METTL26 (Methyltransferase-like 26) in Felis catus [M3X3I7]

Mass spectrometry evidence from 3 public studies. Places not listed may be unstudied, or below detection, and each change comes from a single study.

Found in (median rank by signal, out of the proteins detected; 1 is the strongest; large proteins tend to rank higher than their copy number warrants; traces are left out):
- skeletal muscle | rank 990 of 2100 (1 study)
- renal cortex | rank 1700 of 2600 (1 study)
- oocytes | rank 2100 of 3200 (1 study)